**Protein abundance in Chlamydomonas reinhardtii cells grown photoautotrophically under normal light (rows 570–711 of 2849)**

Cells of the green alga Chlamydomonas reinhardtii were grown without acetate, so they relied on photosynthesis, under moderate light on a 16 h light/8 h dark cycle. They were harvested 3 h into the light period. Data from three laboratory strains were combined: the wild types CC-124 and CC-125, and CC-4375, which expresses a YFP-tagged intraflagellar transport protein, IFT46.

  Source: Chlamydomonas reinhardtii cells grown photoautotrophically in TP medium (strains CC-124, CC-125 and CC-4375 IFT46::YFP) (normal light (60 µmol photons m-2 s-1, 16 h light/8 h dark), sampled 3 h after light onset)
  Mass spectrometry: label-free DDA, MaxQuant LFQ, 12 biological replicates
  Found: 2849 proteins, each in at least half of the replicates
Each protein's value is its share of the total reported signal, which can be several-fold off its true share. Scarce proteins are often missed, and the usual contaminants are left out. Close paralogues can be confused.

| Rank | Symbol | Accession | Description | Amount (%) | Detected in |
| --- | --- | --- | --- | --- | --- |
| 570 | GCSH | Cre06.g253350.t1.2 | Glycine cleavage system H protein, mitochondrial___(1 of 1) K02437 - glycine cleavage system H protein (gcvH, GCSH) | 0.022 | 12/12 |
| 571 | THO2 | CHLRE_01g023350v5 | Oligoendopeptidase___(1 of 1) 3.4.24.16 - Neurolysin / Neurotensin endopeptidase | 0.022 | 12/12 |
| 572 | ADH1 | CHLRE_17g746997v5 | Dual function alcohol/acetaldehyde dehydrogenase___(1 of 3) 1.2.1.10 | 0.022 | 12/12 |
| 573 | PLAP10 | CHLRE_03g189300v5 | Plastid lipid associated protein___(1 of 16) PF04755 - PAP_fibrillin (PAP_fibrillin) | 0.022 | 12/12 |
| 574 | EIF4E | CHLRE_03g199900v5 | Eukaryotic translation initiation factor 4E___(1 of 1) K03259 - translation initiation factor 4E (EIF4E) | 0.022 | 12/12 |
| 575 | CHLRE_02g118850v5 | CHLRE_02g118850v5 | (1 of 1) K08762 - diazepam-binding inhibitor (GABA receptor modulator, acyl-CoA-binding protein) (DBI, ACBP) | 0.022 | 12/12 |
| 576 | CHLI2 | CHLRE_12g510800v5 | Magnesium chelatase subunit I, isoform 2___(1 of 2) PTHR32039//PTHR32039:SF9 - FAMILY NOT NAMED // MAGNESIUM-CHELATASE SUBUNIT CHLI-2, CHLOROPLASTIC | 0.022 | 12/12 |
| 577 | CGL102 | CHLRE_02g142146v5 | NmrA-like domain-containing protein | 0.022 | 12/12 |
| 578 | UXS1 | CHLRE_03g169400v5 | UDP-glucuronic acid decarboxylase for UDP-Xylose synthesis___(1 of 1) 4.1.1.35 - UDP-glucuronate decarboxylase / UDP-glucuronic acid decarboxylase | 0.022 | 12/12 |
| 579 | ASA9 | CHLRE_09g395350v5 | Mitochondrial F1F0 ATP synthase associated protein 9 | 0.022 | 7/12 |
| 580 | CHLRE_11g478800v5 | CHLRE_11g478800v5 | //unknown protein// | 0.022 | 12/12 |
| 581 | NUOS4 | CHLRE_03g146247v5 | NADH:ubiquinone oxidoreductase 18 kDa subunit___(1 of 2) K03937 - NADH dehydrogenase (ubiquinone) Fe-S protein 4 (NDUFS4) | 0.022 | 12/12 |
| 582 | SCLA1 | CHLRE_03g193850v5 | Succinyl-CoA ligase alpha chain___(1 of 1) K01899 - succinyl-CoA synthetase alpha subunit (LSC1) | 0.022 | 11/12 |
| 583 | RPT4 | CHLRE_17g710150v5 | 26S proteasome regulatory subunit___(1 of 1) K03064 - 26S proteasome regulatory subunit T4 (PSMC6, RPT4) | 0.022 | 12/12 |
| 584 | ATP6 | Cre01.g018800.t1.2 | Mitochondrial F1F0 ATP synthase subunit 6___(1 of 1) PTHR11410//PTHR11410:SF0 - ATP SYNTHASE SUBUNIT A // ATP SYNTHASE SUBUNIT A | 0.022 | 12/12 |
| 585 | GPX1 | CHLRE_02g078300v5 | Glutathione peroxidase, selenoprotein___(1 of 4) 1.11.1.9 - Glutathione peroxidase | 0.022 | 8/12 |
| 586 | PRX3 | CHLRE_10g449550v5 | Peroxiredoxin, type II___(1 of 2) PTHR10430//PTHR10430:SF16 - PEROXIREDOXIN // PEROXIREDOXIN-5, MITOCHONDRIAL | 0.022 | 12/12 |
| 587 | LHCBM9 | Cre06.g284200.t1.2 | Light-harvesting Chlorophyll a/b binding protein of LHCII___(1 of 6) K08912 - light-harvesting complex II chlorophyll a/b binding protein 1 (LHCB1) | 0.022 | 9/12 |
| 588 | ND5 | P08739 | NADH-ubiquinone oxidoreductase chain 5 | 0.022 | 12/12 |
| 589 | LEU2 | CHLRE_06g258733v5 | Isopropylmalate synthase___(1 of 1) 2.3.3.13 - 2-isopropylmalate synthase / Isopropylmalate synthetase | 0.022 | 12/12 |
| 590 | GND1 | CHLRE_12g526800v5 | 6-phosphogluconate dehydrogenase, decarboxylating___(1 of 1) 1.1.1.44 | 0.022 | 12/12 |
| 591 | CHLRE_12g549350v5 | CHLRE_12g549350v5 | //unknown protein// | 0.021 | 12/12 |
| 592 | CPLD42 | CHLRE_01g004450v5 | conserved expressed membrane protein___(1 of 5) PF07466 - Protein of unknown function (DUF1517) (DUF1517) | 0.021 | 12/12 |
| 593 | ALS2 | CHLRE_01g055453v5 | Acetolactate synthase, small subunit___(1 of 1) K01653 - acetolactate synthase I/III small subunit (E2.2.1.6S, ilvH, ilvN) | 0.021 | 12/12 |
| 594 | CHLRE_11g467535v5 | CHLRE_11g467535v5 | Uncharacterized protein | 0.021 | 12/12 |
| 595 | EIF2G | CHLRE_02g098450v5 | eIF2 gamma subunit___(1 of 1) K03242 - translation initiation factor 2 subunit 3 (EIF2S3) | 0.021 | 12/12 |
| 596 | CHLRE_05g234638v5 | CHLRE_05g234638v5 | (1 of 1) 2.4.2.14 - Amidophosphoribosyltransferase / Phosphoribosyldiphosphate 5-amidotransferase | 0.021 | 12/12 |
| 597 | CHLRE_09g406600v5 | CHLRE_09g406600v5 | //unknown protein// | 0.021 | 12/12 |
| 598 | CHC1 | CHLRE_02g101400v5 | Clathrin Heavy Chain___(1 of 1) K04646 - clathrin heavy chain (CLTC) | 0.021 | 12/12 |
| 599 | EIF2A | CHLRE_12g490000v5 | Eukaryotic translation initiation factor 2 subunit 1, eIF2-alpha subunit___(1 of 1) K03237 - translation initiation factor 2 subunit 1 (EIF2S1) | 0.021 | 12/12 |
| 600 | CHLG | CHLRE_06g294750v5 | Chlorophyll synthetase___(1 of 1) 2.5.1.62 - Chlorophyll synthase | 0.021 | 12/12 |
| 601 | PGM12 | CHLRE_06g293150v5 | Phosphoglycerate mutase___(1 of 2) PTHR23029:SF12 - PHOSPHOMUTASE PMU1-RELATED | 0.021 | 12/12 |
| 602 | HCD1 | CHLRE_16g695050v5 | 3-hydroxyacyl-CoA dehydrogenase___(1 of 1) 5.1.2.3 - 3-hydroxybutyryl-CoA epimerase | 0.021 | 12/12 |
| 603 | DAE1 | CHLRE_05g237400v5 | Diaminopimelate epimerase___(1 of 1) 5.1.1.7 - Diaminopimelate epimerase | 0.021 | 12/12 |
| 604 | APE1 | CHLRE_16g665250v5 | acclimation of photosynthesis to environment___(1 of 1) PF11016 - Protein of unknown function (DUF2854) (DUF2854) | 0.021 | 12/12 |
| 605 | CHLRE_14g614300v5 | CHLRE_14g614300v5 | (1 of 1) 1.1.1.205 - IMP dehydrogenase / Inosinic acid dehydrogenase | 0.021 | 12/12 |
| 606 | IDS1 | CHLRE_08g372950v5 | 4-hydroxy-3-methylbut-2-enyl diphosphate reductase___(1 of 1) 1.17.1.2 - 4-hydroxy-3-methylbut-2-enyl diphosphate reductase / HMBPP reductase | 0.021 | 12/12 |
| 607 | EIF3D | CHLRE_05g242300v5 | Eukaryotic translation initiation factor 3, subunit D___(1 of 1) K03251 - translation initiation factor 3 subunit D (EIF3D) | 0.021 | 12/12 |
| 608 | DPD1 | CHLRE_01g050100v5 | Diaminopimelate decarboxylase___(1 of 1) K01586 - diaminopimelate decarboxylase (lysA) | 0.021 | 12/12 |
| 609 | FAS2 | CHLRE_12g492650v5 | Fasciclin-like protein___(1 of 10) PTHR10900 - PERIOSTIN-RELATED | 0.021 | 12/12 |
| 610 | ASN1 | CHLRE_01g004300v5 | Asparagine synthase___(1 of 1) K01953 - asparagine synthase (glutamine-hydrolysing) (asnB, ASNS) | 0.021 | 12/12 |
| 611 | CHLRE_08g361850v5 | CHLRE_08g361850v5 | (1 of 1) PF05981 - CreA protein (CreA) | 0.021 | 12/12 |
| 612 | ADK4 | CHLRE_12g557600v5 | Adenylate kinase___(1 of 1) PTHR23359//PTHR23359:SF99 - NUCLEOTIDE KINASE // SUBFAMILY NOT NAMED | 0.021 | 12/12 |
| 613 | SHKA1 | CHLRE_17g726750v5 | 3-deoxy-D-arabino-heptulosonate 7-phosphate synthetase___(1 of 1) 2.5.1.54 - 3-deoxy-7-phosphoheptulonate synthase / Phospho-2-oxo-3-deoxyheptonate aldolase | 0.021 | 12/12 |
| 614 | PRX4 | CHLRE_02g080900v5 | Peroxiredoxin, type II___(1 of 1) PTHR10430//PTHR10430:SF19 - PEROXIREDOXIN // SUBFAMILY NOT NAMED | 0.021 | 12/12 |
| 615 | CPN60B1 | CHLRE_17g741450v5 | Chaperonin 60B1___(1 of 3) K04077 - chaperonin GroEL (groEL, HSPD1) | 0.02 | 12/12 |
| 616 | SAR1 | CHLRE_11g468300v5 | Sar-type small GTPase___(1 of 1) K07953 - GTP-binding protein SAR1 (SAR1) | 0.02 | 12/12 |
| 617 | CCT8 | CHLRE_03g168450v5 | T-complex protein 1, theta subunit___(1 of 1) K09500 - T-complex protein 1 subunit theta (CCT8) | 0.02 | 12/12 |
| 618 | CHLRE_13g573250v5 | CHLRE_13g573250v5 | (1 of 7) 2.8.1.1 - Thiosulfate sulfurtransferase / Thiosulfate thiotransferase | 0.02 | 12/12 |
| 619 | NAGK1 | CHLRE_01g015000v5 | Acetylglutamate kinase___(1 of 1) 2.7.2.8 - Acetylglutamate kinase | 0.02 | 12/12 |
| 620 | IPB2 | CHLRE_14g633750v5 | Importin beta-3 homolog___(1 of 1) PTHR10527:SF5 - FI07923P | 0.02 | 12/12 |
| 621 | FAP25 | CHLRE_04g218100v5 | Flagellar Associated Protein 25___(1 of 1) PF11539 - Protein of unknown function (DUF3228) (DUF3228) | 0.02 | 12/12 |
| 622 | HSK2 | CHLRE_02g082250v5 | Homoserine kinase___(1 of 1) K00872 - homoserine kinase (thrB1) | 0.02 | 12/12 |
| 623 | METC | CHLRE_16g669550v5 | Cystathionine beta-lyase___(1 of 1) 4.4.1.8 - Cystathionine beta-lyase / Cystine lyase | 0.02 | 12/12 |
| 624 | CYN20-1 | CHLRE_06g284900v5 | Cyclophilin___(1 of 4) K01802 - peptidylprolyl isomerase (E5.2.1.8) | 0.02 | 12/12 |
| 625 | GMP1 | CHLRE_16g672800v5 | GDP-mannose phosphorylase___(1 of 1) 2.7.7.22 - Mannose-1-phosphate guanylyltransferase (GDP) / GDP-mannose pyrophosphorylase | 0.02 | 12/12 |
| 626 | PHOT | Q8LPD9 | Phototropin | 0.02 | 12/12 |
| 627 | SUFC | CHLRE_07g339700v5 | Iron-sulfur cluster assembly protein___(1 of 1) K09013 - Fe-S cluster assembly ATP-binding protein (sufC) | 0.02 | 12/12 |
| 628 | CHLRE_03g164300v5 | CHLRE_03g164300v5 | //unknown protein// | 0.02 | 12/12 |
| 629 | EIF4G1 | CHLRE_12g529950v5 | Eukaryotic translation initiation factor 4, gamma subunit___(1 of 2) K03260 - translation initiation factor 4G (EIF4G) | 0.02 | 12/12 |
| 630 | FAB2 | CHLRE_17g701700v5 | plastid acyl-ACP desaturase___(1 of 2) K03921 - acyl- (DESA1) | 0.02 | 12/12 |
| 631 | ALD6 | CHLRE_12g501050v5 |  | 0.02 | 12/12 |
| 632 | EIF3I | CHLRE_03g194400v5 | Eukaryotic translation initiation factor 3, subunit I___(1 of 1) K03246 - translation initiation factor 3 subunit I (EIF3I) | 0.02 | 12/12 |
| 633 | EIF3C | CHLRE_04g217550v5 | Eukaryotic translation initiation factor 3, subunit C___(1 of 1) K03252 - translation initiation factor 3 subunit C (EIF3C) | 0.02 | 12/12 |
| 634 | PYR5 | CHLRE_01g048950v5 | Uridine 5- monophosphate synthase___(1 of 1) 2.4.2.10 - Orotate phosphoribosyltransferase / Orotidylic acid phosphorylase | 0.019 | 12/12 |
| 635 | RHM1 | Cre09.g387171.t1.1 |  | 0.019 | 12/12 |
| 636 | NOP10 | CHLRE_05g237700v5 | Nucleolar protein, Structural Component of H/ACA snoRNPs___(1 of 1) K11130 - H/ACA ribonucleoprotein complex subunit 3 (NOP10, NOLA3) | 0.019 | 12/12 |
| 637 | CHLRE_03g143887v5 | CHLRE_03g143887v5 | Arginyl-tRNA Synthetase___(1 of 1) 6.1.1.19 - Arginine--tRNA ligase / Arginyl-tRNA synthetase | 0.019 | 12/12 |
| 638 | CLPP4 | CHLRE_12g500950v5 | active subunit of the chloroplast ClpP complex___(1 of 3) PTHR10381//PTHR10381:SF24 - ATP-DEPENDENT CLP PROTEASE PROTEOLYTIC SUBUNIT // SUBFAMILY NOT NAMED | 0.019 | 12/12 |
| 639 | OASTL4 | CHLRE_16g685550v5 | O-acetylserine (Thiol)-lyase/cysteine synthase or Cysteine Synthase___(1 of 3) 2.5.1.47 - Cysteine synthase / OAS sulfhydrylase | 0.019 | 12/12 |
| 640 | GSR2 | CHLRE_09g396252v5 | Glutathione reductase___(1 of 2) 1.8.1.7 - Glutathione-disulfide reductase / NADPH:oxidized-glutathione oxidoreductase | 0.019 | 12/12 |
| 641 | FAP237 | CHLRE_06g278170v5 | Flagellar Associated Protein 237___(1 of 1) PTHR10900:SF77 - PROTEIN F26E4.7, ISOFORM A | 0.019 | 12/12 |
| 642 | CHLRE_01g004900v5 | CHLRE_01g004900v5 | Similar to Putatative Protease/Amidase___(1 of 3) PTHR11019//PTHR11019:SF1 - THIJ/PFPI // SUBFAMILY NOT NAMED | 0.019 | 12/12 |
| 643 | RPP1 | P29763 | Large ribosomal subunit protein P1 | 0.019 | 8/12 |
| 644 | FAP358 | CHLRE_12g493250v5 | Flagellar Associated Protein 358___(1 of 2) PTHR24353:SF37 - PROTEIN KINASE DC1-RELATED | 0.019 | 12/12 |
| 645 | CPLD61 | CHLRE_16g687300v5 | Conserved in the Plant Lineage and Diatoms___(1 of 3) PF13599 | 0.019 | 12/12 |
| 646 | ALD8 | CHLRE_16g675650v5 | Aldehyde dehydrogenase___(1 of 1) 1.2.1.27 - Methylmalonate-semialdehyde dehydrogenase (CoA acylating) / MSDH | 0.019 | 12/12 |
| 647 | CHLRE_12g501550v5 | CHLRE_12g501550v5 | //unknown protein// | 0.019 | 12/12 |
| 648 | CAG2 | CHLRE_06g293850v5 | Gamma carbonic anhydrase___(1 of 1) PTHR13061//PTHR13061:SF0 - DYNACTIN SUBUNIT P25 // GAMMA CARBONIC ANHYDRASE-LIKE 1, MITOCHONDRIAL-RELATED | 0.019 | 12/12 |
| 649 | LCI11C | CHLRE_16g662600v5 | Low-CO2-inducible membrane protein___(1 of 10) PF01062 - Bestrophin, RFP-TM, chloride channel (Bestrophin) | 0.019 | 12/12 |
| 650 | CHLRE_17g712300v5 | CHLRE_17g712300v5 | //unknown protein// | 0.019 | 12/12 |
| 651 | RPL31 | CHLRE_12g489153v5 | Cytosolic 80S ribosomal protein L31___(1 of 1) K02910 - large subunit ribosomal protein L31e (RP-L31e, RPL31) | 0.019 | 12/12 |
| 652 | CHLRE_12g534700v5 | CHLRE_12g534700v5 | peptidylprolyl isomerase | 0.019 | 12/12 |
| 653 | CHLRE_12g537581v5 | CHLRE_12g537581v5 | (1 of 1) 3.5.4.10 - IMP cyclohydrolase / Inosinicase | 0.019 | 12/12 |
| 654 | HLA8 | CHLRE_01g048150v5 | Transcriptional co-activator/nuclease induced by high light___(1 of 2) 3.1.31.1 - Micrococcal nuclease / Micrococcal endonuclease | 0.019 | 12/12 |
| 655 | FAP212 | CHLRE_02g077850v5 | Flagellar Associated Protein 212 | 0.019 | 12/12 |
| 656 | STA4 | CHLRE_12g552200v5 | Starch phosphorylase___(1 of 2) 2.4.1.1 - Glycogen phosphorylase / Polyphosphorylase | 0.019 | 12/12 |
| 657 | HEL14 | CHLRE_03g158750v5 | DEAD/DEAH box helicase___(1 of 1) PTHR24031//PTHR24031:SF306 - RNA HELICASE // DEAD-BOX ATP-DEPENDENT RNA HELICASE 11 | 0.018 | 12/12 |
| 658 | POC7 | CHLRE_07g356400v5 | similar to GMP phosphodiesterase, delta subunit___(1 of 1) PTHR12951 - RETINAL PROTEIN 4 | 0.018 | 12/12 |
| 659 | CPLD20 | CHLRE_01g000900v5 | Conserved in the Plant Lineage and Diatoms___(1 of 2) PF07082 - Protein of unknown function (DUF1350) (DUF1350) | 0.018 | 12/12 |
| 660 | CHLD | CHLRE_05g242000v5 | Magnesium chelatase subunit D, chloroplast precursor___(1 of 1) K03404 - magnesium chelatase subunit D (chlD, bchD) | 0.018 | 12/12 |
| 661 | CIS1 | CHLRE_12g514750v5 | Citrate synthase, mitochondrial___(1 of 1) PTHR11739:SF8 - CITRATE SYNTHASE, MITOCHONDRIAL | 0.018 | 12/12 |
| 662 | PPX1 | Cre09.g396300.t1.2 | Protoporphyrinogen oxidase___(1 of 1) 1.3.3.4 - Protoporphyrinogen oxidase / Protoporphyrinogenase | 0.018 | 12/12 |
| 663 | RPT6 | CHLRE_04g216600v5 | 26S proteasome regulatory subunit___(1 of 1) K03066 - 26S proteasome regulatory subunit T6 (PSMC5, RPT6) | 0.018 | 12/12 |
| 664 | NUOA9 | CHLRE_10g434450v5 | NADH:ubiquinone oxidoreductase 39 kDa subunit___(1 of 1) K03953 - NADH dehydrogenase (ubiquinone) 1 alpha subcomplex subunit 9 (NDUFA9) | 0.018 | 12/12 |
| 665 | SQD1 | Cre16.g656400.t1.2 | UDP-sulfoquinovose synthase___(1 of 1) 3.13.1.1 - UDP-sulfoquinovose synthase / Sulfite:UDP-glucose sulfotransferase | 0.018 | 12/12 |
| 666 | CHLRE_14g617826v5 | CHLRE_14g617826v5 | (1 of 2) PTHR14110:SF0 - MITOCHONDRIAL IMPORT INNER MEMBRANE TRANSLOCASE SUBUNIT TIM22 | 0.018 | 12/12 |
| 667 | CHLRE_02g095146v5 | CHLRE_02g095146v5 | //unknown protein// | 0.018 | 12/12 |
| 668 | ASP1 | CHLRE_04g226850v5 | Pepsin-type aspartyl protease___(1 of 1) 3.4.23.5 - Cathepsin D | 0.018 | 12/12 |
| 669 | CHLRE_12g546050v5 | CHLRE_12g546050v5 | 1-deoxy-D-xylulose-5-phosphate reductoisomerase | 0.018 | 12/12 |
| 670 | CHLRE_01g005050v5 | CHLRE_01g005050v5 | (1 of 4) K06816 - golgi apparatus protein 1 (GLG1, ESL1) | 0.018 | 12/12 |
| 671 | PRX7 | CHLRE_17g743897v5 | Peroxiredoxin___(1 of 3) K03386 - peroxiredoxin (alkyl hydroperoxide reductase subunit C) | 0.018 | 12/12 |
| 672 | TEF4 | CHLRE_02g111450v5 | Rhodanese-like protein___(1 of 25) PF00581 - Rhodanese-like domain (Rhodanese) | 0.018 | 12/12 |
| 673 | SEC61B | CHLRE_07g318450v5 | SEC61-beta subunit of ER-translocon___(1 of 1) K09481 - protein transport protein SEC61 subunit beta (SEC61B, SBH2) | 0.018 | 12/12 |
| 674 | CHLRE_17g729150v5 | CHLRE_17g729150v5 | (1 of 90) PF00076 - RNA recognition motif. (a.k.a. RRM, RBD, or RNP domain) (RRM_1) | 0.018 | 12/12 |
| 675 | EIF3K | CHLRE_12g515650v5 | Eukaryotic translation initiation factor 3, subunit K___(1 of 1) K15028 - translation initiation factor 3 subunit K (EIF3K) | 0.018 | 12/12 |
| 676 | EIF3A | CHLRE_13g564250v5 | Eukaryotic translation initiation factor 3, subunit A___(1 of 1) K03254 - translation initiation factor 3 subunit A (EIF3A) | 0.018 | 12/12 |
| 677 | CYC1 | Cre15.g638500.t1.2 | Ubiquinol:cytochrome c oxidoreductase cytochrome c1___(1 of 1) K00413 - ubiquinol-cytochrome c reductase cytochrome c1 subunit (CYC1, CYT1, petC) | 0.017 | 12/12 |
| 678 | HSP70E | CHLRE_16g677000v5 | Heat shock protein 70E___(1 of 1) K09489 - heat shock 70kDa protein 4 (HSPA4) | 0.017 | 12/12 |
| 679 | TEF24 | CHLRE_09g394850v5 | LrgB-like protein___(1 of 1) PTHR30249//PTHR30249:SF0 - PUTATIVE SEROTONIN TRANSPORTER // PLASTIDAL GLYCOLATE/GLYCERATE TRANSLOCATOR 1, CHLOROPLASTIC | 0.017 | 11/12 |
| 680 | EFP1 | CHLRE_16g691000v5 | Organellar elongation factor P___(1 of 1) K02356 - elongation factor P (efp) | 0.017 | 12/12 |
| 681 | UGE | CHLRE_04g214502v5 | UDP-D-glucose/UDP-D-galactose 4-epimerase 5___(1 of 1) 5.1.3.2 - UDP-glucose 4-epimerase / Uridine diphospho-galactose-4-epimerase | 0.017 | 12/12 |
| 682 | SCLB1 | CHLRE_17g703700v5 | Succinate-CoA ligase beta chain___(1 of 1) K01900 - succinyl-CoA synthetase beta subunit (LSC2) | 0.017 | 12/12 |
| 683 | HMOX1 | CHLRE_10g423500v5 | Heme oxygenase___(1 of 1) PTHR35703:SF2 - HEME OXYGENASE 4, CHLOROPLASTIC | 0.017 | 12/12 |
| 684 | CHLRE_12g542350v5 | CHLRE_12g542350v5 | Universal Stress-Domain Containing Protein___(1 of 2) PTHR31964:SF26 - SUGAR UTILIZATION REGULATORY PROTEIN IMP2 | 0.017 | 12/12 |
| 685 | CYN20-2 | CHLRE_12g544150v5 | Cyclophilin___(1 of 5) K03768 - peptidyl-prolyl cis-trans isomerase B (cyclophilin B) | 0.017 | 12/12 |
| 686 | TRXF2 | CHLRE_05g243050v5 | Thioredoxin f2, chloroplast precursor___(1 of 1) PTHR10438//PTHR10438:SF258 - THIOREDOXIN // THIOREDOXIN F1, CHLOROPLASTIC-RELATED | 0.017 | 12/12 |
| 687 | CHLRE_16g695100v5 | CHLRE_16g695100v5 | (1 of 1) PTHR10909//PTHR10909:SF331 - ELECTRON TRANSPORT OXIDOREDUCTASE // ACYL-COENZYME A OXIDASE 4, PEROXISOMAL | 0.017 | 12/12 |
| 688 | FER1 | Cre09.g387800.t1.2 | Pre-apoferritin___(1 of 2) K00522 - ferritin heavy chain (FTH1) | 0.017 | 12/12 |
| 689 | TSS2 | CHLRE_03g189400v5 | Seryl-tRNA(Sec) synthetase___(1 of 1) PTHR11778//PTHR11778:SF7 - SERYL-TRNA SYNTHETASE // SERINE--TRNA LIGASE, CYTOPLASMIC | 0.017 | 12/12 |
| 690 | ARG7 | CHLRE_01g021251v5 | Argininosuccinate lyase___(1 of 1) 4.3.2.1 - Argininosuccinate lyase / Omega-N-(L-arginino)succinate arginine-lyase | 0.017 | 12/12 |
| 691 | CAT2 | CHLRE_01g045700v5 | Catalase/peroxidase___(1 of 1) 1.11.1.21 - Catalase peroxidase | 0.017 | 10/12 |
| 692 | ATPVH | CHLRE_01g027800v5 | Vacuolar ATP synthase subunit H___(1 of 1) K02144 - V-type H+-transporting ATPase subunit H (ATPeV1H) | 0.017 | 12/12 |
| 693 | CHLRE_16g692901v5 | CHLRE_16g692901v5 | (1 of 3) PTHR13748//PTHR13748:SF43 - COBW-RELATED // SUBFAMILY NOT NAMED | 0.017 | 12/12 |
| 694 | PDH1 | CHLRE_16g677026v5 | Pyruvate dehydrogenase E1 beta subunit___(1 of 2) K00162 - pyruvate dehydrogenase E1 component beta subunit (PDHB, pdhB) | 0.017 | 12/12 |
| 695 | PSBP4 | CHLRE_08g362900v5 | PsbP-like protein anchored in thylakoid lumen___(1 of 14) PF01789 - PsbP (PsbP) | 0.017 | 12/12 |
| 696 | TOM40 | CHLRE_10g424450v5 | 40 kDa translocon at mitochondrial outer envelope membrane___(1 of 1) K11518 - mitochondrial import receptor subunit TOM40 (TOM40) | 0.017 | 12/12 |
| 697 | DVR1 | CHLRE_01g042800v5 | 3,8-divinyl protochlorophyllide a 8-vinyl reductase, chloroplast precursor___(1 of 1) K19073 - divinyl chlorophyllide a 8-vinyl-reductase (DVR) | 0.017 | 12/12 |
| 698 | CHLRE_09g415800v5 | CHLRE_09g415800v5 | (1 of 1) K16865 - programmed cell death protein 4 (PDCD4) | 0.017 | 12/12 |
| 699 | EIF3E | CHLRE_12g498100v5 | Eukaryotic translation initiation factor 3, subunit E___(1 of 1) K03250 - translation initiation factor 3 subunit E (EIF3E, INT6) | 0.017 | 12/12 |
| 700 | ADH11 | CHLRE_11g476550v5 | Alcohol dehydrogenase___(1 of 2) PTHR11695//PTHR11695:SF264 - ALCOHOL DEHYDROGENASE RELATED // ZINC-BINDING ALCOHOL DEHYDROGENASE DOMAIN-CONTAINING PROTEIN 2 | 0.017 | 12/12 |
| 701 | MDAR1 | CHLRE_17g712100v5 | monodehydroascorbate reductase___(1 of 1) K08232 - monodehydroascorbate reductase (NADH) (E1.6.5.4) | 0.017 | 12/12 |
| 702 | MCP11 | CHLRE_06g295400v5 | Mitochondrial substrate carrier protein___(1 of 1) PTHR24089:SF223 - MITOCHONDRIAL SUBSTRATE CARRIER FAMILY PROTEIN G | 0.017 | 12/12 |
| 703 | YPTC1 | Q39571 | GTP-binding protein YPTC1 | 0.017 | 12/12 |
| 704 | PSBP6 | CHLRE_07g328200v5 | PsbP-like protein of thylakoid lumen___(1 of 1) PTHR31407//PTHR31407:SF7 - FAMILY NOT NAMED // PSBP DOMAIN-CONTAINING PROTEIN 5, CHLOROPLASTIC | 0.017 | 12/12 |
| 705 | NHP2 | CHLRE_16g690500v5 | Nucleolar protein, Small subunit of H/ACA snoRNPs___(1 of 1) PTHR23105//PTHR23105:SF61 - RIBOSOMAL PROTEIN L7AE FAMILY MEMBER // SUBFAMILY NOT NAMED | 0.017 | 12/12 |
| 706 | CHLRE_03g168700v5 | CHLRE_03g168700v5 | Phosphoglycolate phosphatase/4-nitrophenylphosphatase___(1 of 1) PTHR19288//PTHR19288:SF33 - 4-NITROPHENYLPHOSPHATASE-RELATED // PHOSPHOGLYCOLATE PHOSPHATASE 2 | 0.017 | 12/12 |
| 707 | CHLRE_07g335400v5 | CHLRE_07g335400v5 | (1 of 1) PTHR19211//PTHR19211:SF7 - ATP-BINDING TRANSPORT PROTEIN-RELATED // ABC TRANSPORTER-RELATED PROTEIN | 0.017 | 12/12 |
| 708 | EIF3B | CHLRE_03g190100v5 | Eukaryotic translation initiation factor 3, subunit B___(1 of 1) K03253 - translation initiation factor 3 subunit B (EIF3B) | 0.016 | 12/12 |
| 709 | DNJ1 | CHLRE_17g701500v5 | DnaJ-like protein___(1 of 1) K09503 - DnaJ homolog subfamily A member 2 (DNAJA2) | 0.016 | 12/12 |
| 710 | FBA2 | CHLRE_02g093450v5 | Fructose-1,6-bisphosphate aldolase___(1 of 2) PTHR11627:SF20 - FRUCTOSE-BISPHOSPHATE ALDOLASE | 0.016 | 12/12 |
| 711 | NUO5 | CHLRE_10g450400v5 | NADH:ubiquinone oxidoreductase 24 kDa subunit___(1 of 1) K03943 - NADH dehydrogenase (ubiquinone) flavoprotein 2 (NDUFV2) | 0.016 | 12/12 |